## RAB35 (Ras-related protein Rab-35) in Macaca mulatta

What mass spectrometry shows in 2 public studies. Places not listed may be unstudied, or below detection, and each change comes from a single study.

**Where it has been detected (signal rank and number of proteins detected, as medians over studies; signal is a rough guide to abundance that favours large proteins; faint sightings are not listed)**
• pancreas  no. 130 of 5300 (1 study)
• pituitary gland  no. 220 of 7200 (1 study)
• cecum  no. 220 of 6500 (1 study)
• hippocampus  no. 220 of 5800 (1 study)
• stomach  no. 230 of 6600 (1 study)
• superior temporal gyrus  no. 240 of 6000 (1 study)
• facial skin  no. 180 of 3400 (1 study)
• supramarginal gyrus  no. 260 of 6200 (1 study)
• hypothalamus  no. 260 of 6100 (1 study)
• adrenal gland  no. 290 of 7100 (1 study)
• thyroid gland  no. 280 of 5000 (1 study)
• fallopian tube  no. 340 of 6400 (1 study)
• thymus  no. 370 of 6800 (1 study)
• ovary  no. 300 of 4400 (1 study)
• kidney  no. 370 of 5900 (1 study)
• aortic arch  no. 350 of 4800 (1 study)
• carotid artery  no. 370 of 4500 (1 study)
• duodenum  no. 510 of 5900 (1 study)
• uterus  no. 500 of 4800 (1 study)
• liver  no. 630 of 4900 (1 study)
• skeletal muscle  no. 420 of 2000 (1 study)
• frontal pole  no. 800 of 6000 (1 study)
• heart  no. 650 of 3300 (1 study)
• lung  no. 1100 of 6200 (1 study)
• spleen  no. 1400 of 6400 (1 study)
• femoral artery  no. 1300 of 3500 (1 study)
• entorhinal cortex  no. 810 of 1300 (1 study)
• ileocecum  no. 1700 of 5300 (1 study)
• skin of back  no. 2100 of 5300 (1 study)
• femoral vein  no. 1900 of 3300 (1 study)